Endothelin-converting enzyme 2 (ECE2) in Homo sapiens

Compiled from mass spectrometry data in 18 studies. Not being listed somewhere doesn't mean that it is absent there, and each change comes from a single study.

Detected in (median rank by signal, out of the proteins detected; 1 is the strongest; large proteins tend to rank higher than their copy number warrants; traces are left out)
Ramos cells: #2700 of 6600 (1 study)
MM6 cells: #3100 of 5900 (1 study)
cultured cancer cells: #3700 of 8300 (1 study)
RPMI 8226 cells: #2900 of 4900 (1 study)
MCF-7 cells: #3600 of 6400 (3 studies, 3200 to 5500)
SKM-1 cells: #3600 of 6000 (1 study)
OE33 cells: #3500 of 5500 (1 study)
MM.1S cells: #3600 of 5300 (2 studies, 3100 to 4000)
OCI-AML2 cells: #3800 of 6100 (1 study)
SCaBER cells: #3700 of 5400 (1 study)
Kasumi-1 cells: #3900 of 5900 (1 study)
Mono-Mac-6 cells: #4000 of 6000 (1 study)
A673 cells: #4100 of 6300 (1 study)
HCT116 cells: #4300 of 6700 (2 studies, 4100 to 4500)
NB4 cells: #4100 of 6000 (1 study)
BT-549 cells: #5100 of 7500 (1 study)
MEL202 R625G-DEG cells: #5400 of 7900 (1 study)
kidney tubular epithelial cells: #6400 of 9200 (1 study)

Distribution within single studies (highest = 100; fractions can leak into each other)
haematopoietic and lymphoid cancer cell lines 100, endometrium cancer cell lines 73, kidney cancer cell lines 69, thyroid cancer cells 65, down to biliary tract cancer cell lines 27
SK-BR-3 cells 100, LCC2 cells 74, HCC1954 cells 64, BT-549 cells 63, down to HCC1187 cells 43
MM6 cells 100, SKM-1 cells 72, OCI-AML2 cells 59, MM1 cells 53, down to SET-2 cells 12

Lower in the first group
day 4 of differentiation vs day 0 iPSCs, in human Ff-I01 iPSCs differentiated into hepatocyte-like cells in 2D culture: 2.1-fold (n=2)
day 7 of differentiation vs day 0 iPSCs, in human Ff-I01 iPSCs differentiated into hepatocyte-like cells in 2D culture: 2.8-fold (n=3)
day 9 of differentiation vs day 0 iPSCs, in human Ff-I01 iPSCs differentiated into hepatocyte-like cells in 2D culture: 3-fold (n=3)
day 11 of differentiation vs day 0 iPSCs, in human Ff-I01 iPSCs differentiated into hepatocyte-like cells in 2D culture: 2.6-fold (n=3)